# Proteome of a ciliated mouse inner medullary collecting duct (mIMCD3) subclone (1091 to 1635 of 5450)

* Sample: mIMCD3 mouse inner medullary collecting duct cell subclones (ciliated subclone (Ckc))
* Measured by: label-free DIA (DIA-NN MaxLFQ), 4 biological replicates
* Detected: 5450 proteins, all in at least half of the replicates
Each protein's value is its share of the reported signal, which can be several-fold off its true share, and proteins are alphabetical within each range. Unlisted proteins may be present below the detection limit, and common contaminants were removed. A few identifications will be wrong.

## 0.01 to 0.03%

| gene name | accession |
| --- | --- |
| Abce1 | P61222 |
| Abi1 | Q8CBW3 |
| Ablim1 | Q8K4G5 |
| Acaca | Q5SWU9 |
| Acad9 | Q8JZN5 |
| Add1 | Q9QYC0 |
| Aip | O08915 |
| Akap8 | Q9DBR0 |
| Ankfy1 | Q810B6 |
| Ap1g1 | P22892 |
| Aqr | Q8CFQ3 |
| Arl8b | Q9CQW2 |
| Arpc1a | Q9R0Q6 |
| Asf1b | Q9DAP7 |
| Ash2l | Q91X20 |
| Atp5me | Q06185 |
| Atp5pd | Q9DCX2 |
| Atp6v1e1 | P50518 |
| Atxn2 | O70305 |
| Bag2 | Q91YN9 |
| Bcl7c | O08664 |
| Bin1 | O08539 |
| Blmh | Q8R016 |
| Bpnt1 | Q9Z0S1 |
| Btf3l4 | Q9CQH7 |
| Bzw2 | Q91VK1 |
| Canx | P35564 |
| Capns1 | O88456 |
| Capza2 | P47754 |
| Cav1 | P49817 |
| Cavin1 | O54724 |
| Cbr3 | Q8K354 |
| Ccar2 | Q8VDP4 |
| Ccdc22 | Q9JIG7 |
| Cdk11b | P24788 |
| Celf2 | Q9Z0H4 |
| Cep55 | Q8BT07 |
| Cfdp1 | O88271 |
| Chaf1b | Q9D0N7 |
| Chchd6 | Q91VN4 |
| Chd4 | Q6PDQ2 |
| Chlsn | Q9CXL3 |
| Ckap4 | Q8BMK4 |
| Clic4 | Q9QYB1 |
| Cltb | Q6IRU5 |
| Cnbp | P53996 |
| Cnpy4 | Q8BQ47 |
| Commd2 | Q8BXC6 |
| Copg1 | Q9QZE5 |
| Cops2 | P61202 |
| Cops3 | O88543 |
| Cops4 | O88544 |
| Cpne1 | Q8C166 |
| Cpsf2 | O35218 |
| Cpsf4 | Q8BQZ5 |
| Crk | Q64010 |
| Cstf1 | Q99LC2 |
| Ctbp1 | O88712 |
| Ctps1 | P70698 |
| Ctr9 | Q62018 |
| Ctsl | P06797 |
| Cyrib | Q921M7 |
| Dbnl | Q62418 |
| Dctn1 | O08788 |
| Dctn3 | Q9Z0Y1 |
| Ddx18 | Q8K363 |
| Ddx41 | Q91VN6 |
| Ddx49 | Q4FZF3 |
| Ddx54 | Q8K4L0 |
| Dnaja1 | P63037 |
| Dnajc7 | Q9QYI3 |
| Dnpep | Q9Z2W0 |
| Dpy30 | Q99LT0 |
| Edf1 | Q9JMG1 |
| Ehd4 | Q9EQP2 |
| Eif2b5 | Q8CHW4 |
| Eif2s2 | Q99L45 |
| Eif3d | O70194 |
| Eif3m | Q99JX4 |
| Eif4g2 | Q62448 |
| Elob | P62869 |
| Emc1 | Q8C7X2 |
| Emc2 | Q9CRD2 |
| Emg1 | O35130 |
| Epb41l2 | O70318 |
| Epb41l5 | Q8BGS1 |
| Epha2 | Q03145 |
| Ero1a | Q8R180 |
| Ethe1 | Q9DCM0 |
| Exosc1 | Q9DAA6 |
| Exosc2 | Q8VBV3 |
| Exosc4 | Q921I9 |
| Exosc5 | Q9CRA8 |
| Exosc6 | Q8BTW3 |
| Fam114a2 | Q8VE88 |
| Fam136a | Q9CR98 |
| Fkbp5 | Q64378 |
| Flot1 | O08917 |
| Fxr2 | Q9WVR4 |
| G6pdx | Q00612 |
| Gaa | P70699 |
| Gatad2b | Q8VHR5 |
| Gcat | O88986 |
| Gdi1 | P50396 |
| Gfus | P23591 |
| Glg1 | Q61543 |
| Glod4 | Q9CPV4 |
| Gmds | Q8K0C9 |
| Gmeb2 | P58929 |
| Gna11 | P21278 |
| Gnai3 | Q9DC51 |
| Gnl3 | Q8CI11 |
| Gprc5c | Q8K3J9 |
| Grb2 | Q60631 |
| Grhpr | Q91Z53 |
| Grwd1 | Q810D6 |
| Gtpbp4 | Q99ME9 |
| Hdac2 | P70288 |
| Hexb | P20060 |
| Hgs | Q99LI8 |
| Hint1 | P70349 |
| Hint2 | Q9D0S9 |
| Hmga2 | P52927 |
| Hnrnpll | Q921F4 |
| Hsd17b12 | O70503 |
| Hspa1b/Hspa1a | P17879 |
| Hspa2 | P17156 |
| Hspbap1 | Q8BK58 |
| Hspbp1 | Q99P31 |
| Hypk | Q9CR41 |
| Ide | Q9JHR7 |
| Ifit3 | Q64345 |
| Ift56 | Q8BS45 |
| Igf2bp1 | O88477 |
| Igf2bp3 | Q9CPN8 |
| Igfbp7 | Q61581 |
| Iqgap1 | Q9JKF1 |
| Ist1 | Q9CX00 |
| Itgav | P43406 |
| Lamtor2 | Q9JHS3 |
| Ldhb | P16125 |
| Lgals3 | P16110 |
| Lig1 | P37913 |
| Lrch3 | Q8BVU0 |
| Lrrc40 | Q9CRC8 |
| Lta4h | P24527 |
| Luc7l3 | Q5SUF2 |
| M6pr | P24668 |
| Mad1l1 | Q9WTX8 |
| Manf | Q9CXI5 |
| Maoa | Q64133 |
| Me1 | P06801 |
| Mfap1a/Mfap1b | C0HKD8 |
| Mif | P34884 |
| Mov10 | P23249 |
| Mprip | P97434 |
| Mpst | Q99J99 |
| Mrpl13 | Q9D1P0 |
| Mrpl18 | Q9CQL5 |
| Mrpl38 | Q8K2M0 |
| Mrpl53 | Q9D1H8 |
| Mrps22 | Q9CXW2 |
| Mrps23 | Q8VE22 |
| Mrps27 | Q8BK72 |
| Mrps34 | Q9JIK9 |
| Mrps5 | Q99N87 |
| Msh2 | P43247 |
| Mtfr1l | Q9CWE0 |
| Mtx1 | P47802 |
| Mtx2 | O88441 |
| Mvp | Q9EQK5 |
| Myadm | O35682 |
| Mycbp | Q9EQS3 |
| Mydgf | Q9CPT4 |
| Naa15 | Q80UM3 |
| Nae1 | Q8VBW6 |
| Naga | Q9QWR8 |
| Nampt | Q99KQ4 |
| Ncaph | Q8C156 |
| Ncoa5 | Q91W39 |
| Ndufa2 | Q9CQ75 |
| Ndufa5 | Q9CPP6 |
| Ndufb11 | O09111 |
| Neu1 | O35657 |
| Nfs1 | Q9Z1J3 |
| Nfu1 | Q9QZ23 |
| Nip7 | Q9CXK8 |
| Nipsnap2 | O55126 |
| Nmral1 | Q8K2T1 |
| Noc2l | Q9WV70 |
| Nop16 | Q9CPT5 |
| Nop58 | Q6DFW4 |
| Npc2 | Q9Z0J0 |
| Nploc4 | P60670 |
| Nsun2 | Q1HFZ0 |
| Nudcd1 | Q6PIP5 |
| Nudcd3 | Q8R1N4 |
| Nufip2 | Q5F2E7 |
| Numa1 | E9Q7G0 |
| Nup160 | Q9Z0W3 |
| Nup214 | Q80U93 |
| Nup37 | Q9CWU9 |
| Nup43 | P59235 |
| Nup54 | Q8BTS4 |
| Nup85 | Q8R480 |
| Nup88 | Q8CEC0 |
| Ociad1 | Q9CRD0 |
| Ogt | Q8CGY8 |
| Pafah1b1 | P63005 |
| Pafah1b2 | Q61206 |
| Papss1 | Q60967 |
| Pard6b | Q9JK83 |
| Pbdc1 | Q9D0B6 |
| Pdcd10 | Q8VE70 |
| Pdcd5 | P56812 |
| Pdcd6ip | Q9WU78 |
| Pdcl3 | Q8BVF2 |
| Pdia5 | Q921X9 |
| Pdlim4 | P70271 |
| Pecr | Q99MZ7 |
| Pelo | Q80X73 |
| Pfdn1 | Q9CWM4 |
| Pld3 | O35405 |
| Plgrkt | Q9D3P8 |
| Plin3 | Q9DBG5 |
| Plod2 | Q9R0B9 |
| Plpbp | Q9Z2Y8 |
| Pnpt1 | Q8K1R3 |
| Poglut2 | Q9JHP7 |
| Polb | Q8K409 |
| Polr2a | P08775 |
| Polr2b | Q8CFI7 |
| Polr2e | Q80UW8 |
| Ppt2 | O35448 |
| Prkaca | P05132 |
| Prkar1a | Q9DBC7 |
| Prkca | P20444 |
| Proser2 | Q8C5R2 |
| Prpf4 | Q9DAW6 |
| Prpf6 | Q91YR7 |
| Prpsap1 | Q9D0M1 |
| Psmb5 | O55234 |
| Psmc4 | P54775 |
| Psmd9 | Q9CR00 |
| Psme2 | P97372 |
| Psmg1 | Q9JK23 |
| Ptgr3 | Q8BGC4 |
| Ptpn11 | P35235 |
| Ptprt | Q99M80 |
| Purb | O35295 |
| Rab10 | P61027 |
| Rab11fip5 | Q8R361 |
| Rab2a | P53994 |
| Rab5b | P61021 |
| Rad21 | Q61550 |
| Rad50 | P70388 |
| Rae1 | Q8C570 |
| Ralb | Q9JIW9 |
| Rbm17 | Q8JZX4 |
| Rbms1 | Q91W59 |
| Rcc1 | Q8VE37 |
| Rdx | P26043 |
| Rela | Q04207 |
| Rida | P52760 |
| Rpa3 | Q9CQ71 |
| Rps23 | P62267 |
| Rps24 | P62849 |
| Rrm1 | P07742 |
| Rrs1 | Q9CYH6 |
| RtcA | Q9D7H3 |
| Sae1 | Q9R1T2 |
| Sec23a | Q01405 |
| Sec31a | Q3UPL0 |
| Seh1l | Q8R2U0 |
| Sfxn1 | Q99JR1 |
| Slirp | Q9D8T7 |
| Smarca5 | Q91ZW3 |
| Smc1a | Q9CU62 |
| Smc4 | Q8CG47 |
| Smndc1 | Q8BGT7 |
| Snrpb2 | Q9CQI7 |
| Sntb2 | Q61235 |
| Snx2 | Q9CWK8 |
| Snx9 | Q91VH2 |
| Sqor | Q9R112 |
| Strap | Q9Z1Z2 |
| Sugt1 | Q9CX34 |
| Supt5h | O55201 |
| Sympk | Q80X82 |
| Sypl1 | O09117 |
| Tacstd2 | Q8BGV3 |
| Taf6 | Q62311 |
| Tbcb | Q9D1E6 |
| Tbl1x | Q9QXE7 |
| Thoc1 | Q8R3N6 |
| Timm10 | P62073 |
| Tm9sf2 | P58021 |
| Tm9sf3 | Q9ET30 |
| Tmlhe | Q91ZE0 |
| Tnpo2 | Q99LG2 |
| Tomm34 | Q9CYG7 |
| Trmt112 | Q9DCG9 |
| Trnt1 | Q8K1J6 |
| Tsfm | Q9CZR8 |
| Tsn | Q62348 |
| Tubg1 | P83887 |
| Twf1 | Q91YR1 |
| Uba2 | Q9Z1F9 |
| Uba3 | Q8C878 |
| Ubap2l | Q80X50 |
| Ubqln1 | Q8R317 |
| Ubxn1 | Q922Y1 |
| Uqcc2 | Q9CQY6 |
| Usp10 | P52479 |
| Usp5 | P56399 |
| Usp7 | Q6A4J8 |
| Vapa | Q9WV55 |
| Vat1 | Q62465 |
| Vps4b | P46467 |
| Wasf2 | Q8BH43 |
| Wbp11 | Q923D5 |
| Wdr12 | Q9JJA4 |
| Wdr18 | Q4VBE8 |
| Wdr3 | Q8BHB4 |
| Wipi2 | Q80W47 |
| Xrcc1 | Q60596 |
| Xrcc5 | P27641 |
| Xrn2 | Q9DBR1 |
| Yap1 | P46938 |
| Yars1 | Q91WQ3 |
| Yars2 | Q8BYL4 |
| Ywhab | Q9CQV8 |
| Zc3h18 | Q0P678 |
| Zcchc8 | Q9CYA6 |
| Zfpl1 | Q9DB43 |
| Znf185 | Q62394 |
| Znrd2 | P56873 |

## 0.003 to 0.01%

| gene name | protein id |
| --- | --- |
| Adpgk | Q8VDL4 |
| Adsl | P54822 |
| Agfg1 | Q8K2K6 |
| Alad | P10518 |
| Ampd2 | Q9DBT5 |
| Anxa7 | Q07076 |
| Ap1m1 | P35585 |
| Arhgap1 | Q5FWK3 |
| Arhgap29 | Q8CGF1 |
| Arl3 | Q9WUL7 |
| Atad1 | Q9D5T0 |
| Atad2 | Q8CDM1 |
| Atp2a2 | O55143 |
| Atxn10 | P28658 |
| Bcas2 | Q9D287 |
| Bcl2l1 | Q64373 |
| Blvra | Q9CY64 |
| Bphl | Q8R164 |
| Brd2 | Q7JJ13 |
| Brd4 | Q9ESU6 |
| Bud31 | Q6PGH1 |
| Cacybp | Q9CXW3 |
| Camk2d | Q6PHZ2 |
| Carnmt1 | Q80UY1 |
| Cdc42bpb | Q7TT50 |
| Chchd4 | Q8VEA4 |
| Chmp1a | Q921W0 |
| Chordc1 | Q9D1P4 |
| Cit | P49025 |
| Cks1b | P61025 |
| Clip1 | Q922J3 |
| Cluh | Q5SW19 |
| Cmc2 | Q8K199 |
| Cmpk1 | Q9DBP5 |
| Cnot1 | Q6ZQ08 |
| Cnpy3 | Q9DAU1 |
| Cobl | Q5NBX1 |
| Cops8 | Q8VBV7 |
| Cpd | O89001 |
| Cpt2 | P52825 |
| Creld2 | Q9CYA0 |
| Crot | Q9DC50 |
| Cstf2t | Q8C7E9 |
| Cux1 | P53564 |
| Cwc15 | Q9JHS9 |
| Dap3 | Q9ER88 |
| Dcakd | Q8BHC4 |
| Dck | P43346 |
| Dctn5 | Q9QZB9 |
| Dctpp1 | Q9QY93 |
| Ddx20 | Q9JJY4 |
| Ddx42 | Q810A7 |
| Diablo | Q9JIQ3 |
| Dnaaf5 | B9EJR8 |
| Dnm3 | Q8BZ98 |
| Drg1 | P32233 |
| Dync1i2 | O88487 |
| Eif2a | Q8BJW6 |
| Eny2 | Q9JIX0 |
| Ergic1 | Q9DC16 |
| Esyt1 | Q3U7R1 |
| Etfdh | Q921G7 |
| Fam98b | Q80VD1 |
| Fkbp1a | P26883 |
| Gga2 | Q6P5E6 |
| Glrx5 | Q80Y14 |
| Gtf2i | Q9ESZ8 |
| Hibadh | Q99L13 |
| Hmgcl | P38060 |
| Hnrnph2 | P70333 |
| Htra1 | Q9R118 |
| Idh1 | O88844 |
| Ik | Q9Z1M8 |
| Ipo5 | Q8BKC5 |
| Iws1 | Q8C1D8 |
| Jpt2 | Q6PGH2 |
| Jund | P15066 |
| Kdm1a | Q6ZQ88 |
| Kpna6 | O35345 |
| Kyat3 | Q71RI9 |
| L1cam | P11627 |
| Lama5 | Q61001 |
| Lgals9 | O08573 |
| Llgl2 | Q3TJ91 |
| Lrp2 | A2ARV4 |
| Lsg1 | Q3UM18 |
| Lypla2 | Q9WTL7 |
| Mapk3 | Q63844 |
| Mapre1 | Q61166 |
| Mccc1 | Q99MR8 |
| Mecr | Q9DCS3 |
| Med17 | Q8VCD5 |
| Mri1 | Q9CQT1 |
| Mrpl11 | Q9CQF0 |
| Mrpl24 | Q9CQ06 |
| Mrpl39 | Q9JKF7 |
| Mrpl46 | Q9EQI8 |
| Mrpl47 | Q8K2Y7 |
| Mrpl58 | Q8R035 |
| Mrps9 | Q9D7N3 |
| Mrto4 | Q9D0I8 |
| Mta1 | Q8K4B0 |
| Mtch2 | Q791V5 |
| Mtdh | Q80WJ7 |
| Naa25 | Q8BWZ3 |
| Nadk2 | Q8C5H8 |
| Nans | Q99J77 |
| Nap1l1 | P28656 |
| Napa | Q9DB05 |
| Nat10 | Q8K224 |
| Ncapd2 | Q8K2Z4 |
| Nckap1 | P28660 |
| Ndrg1 | Q62433 |
| Ndufa8 | Q9DCJ5 |
| Ndufaf7 | Q9CWG8 |
| Ndufs6 | P52503 |
| Ndufs8 | Q8K3J1 |
| Nek7 | Q9ES74 |
| Ngdn | Q9DB96 |
| Nherf2 | Q9JHL1 |
| Nid2 | O88322 |
| Nln | Q91YP2 |
| Nup58 | Q8R332 |
| Nxf1 | Q99JX7 |
| Oga | Q9EQQ9 |
| Osbpl3 | Q9DBS9 |
| Pcyox1 | Q9CQF9 |
| Pelp1 | Q9DBD5 |
| Pes1 | Q9EQ61 |
| Picalm | Q7M6Y3 |
| Pitpnb | P53811 |
| Pitrm1 | Q8K411 |
| Pmvk | Q9D1G2 |
| Pofut2 | Q8VHI3 |
| Poglut1 | Q8BYB9 |
| Poldip2 | Q91VA6 |
| Pole3 | Q9JKP7 |
| Polr1c | P52432 |
| Polr1d | P97304 |
| Ppp6c | Q9CQR6 |
| Prkaa1 | Q5EG47 |
| Prmt3 | Q922H1 |
| Prodh | Q9WU79 |
| Prpf31 | Q8CCF0 |
| Psmb1 | O09061 |
| Psmd3 | P14685 |
| Ptpn23 | Q6PB44 |
| Ptprk | P35822 |
| Ptrh2 | Q8R2Y8 |
| Pus7 | Q91VU7 |
| Pwp2 | Q8BU03 |
| Qdpr | Q8BVI4 |
| Ranbp3 | Q9CT10 |
| Rap2b | P61226 |
| Rbm22 | Q8BHS3 |
| Rbm47 | Q91WT8 |
| Rnaset2a/Rnaset2b | C0HKG5 |
| Rnmt | Q9D0L8 |
| Rpa1 | Q8VEE4 |
| RTRAF | Q9CQE8 |
| Scrib | Q80U72 |
| Sec22b | O08547 |
| Sec61b | Q9CQS8 |
| Serbp1 | Q9CY58 |
| Sf1 | Q64213 |
| Sfn | O70456 |
| Sh3gl1 | Q62419 |
| Shtn1 | Q8K2Q9 |
| Slk | O54988 |
| Smarcc2 | Q6PDG5 |
| Snrnp40 | Q6PE01 |
| Snw1 | Q9CSN1 |
| Snx12 | O70493 |
| Sorbs2 | Q3UTJ2 |
| Spryd4 | Q91WK1 |
| Srp68 | Q8BMA6 |
| Srsf10 | Q9R0U0 |
| Srsf4 | Q8VE97 |
| Ssu72 | Q9CY97 |
| Stk24 | Q99KH8 |
| Strn | O55106 |
| Strn3 | Q9ERG2 |
| Stx12 | Q9ER00 |
| Stxbp2 | Q64324 |
| Surf6 | P70279 |
| Tbl3 | Q8C4J7 |
| Tes | P47226 |
| Tfam | P40630 |
| Timm44 | O35857 |
| Tom1 | O88746 |
| Tomm40 | Q9QYA2 |
| Top1 | Q04750 |
| Tpd52 | Q62393 |
| Tsg101 | Q61187 |
| Ttc1 | Q91Z38 |
| Tyms | P07607 |
| Uba6 | Q8C7R4 |
| Ubqln4 | Q99NB8 |
| Ubxn7 | Q6P5G6 |
| Uck2 | Q99PM9 |
| Unc119 | Q9Z2R6 |
| Utp3 | Q9JI13 |
| Vps25 | Q9CQ80 |
| Vps26a | P40336 |
| Wdr82 | Q8BFQ4 |
| Xpo5 | Q924C1 |
| Ylpm1 | Q9R0I7 |
| Zc3h14 | Q8BJ05 |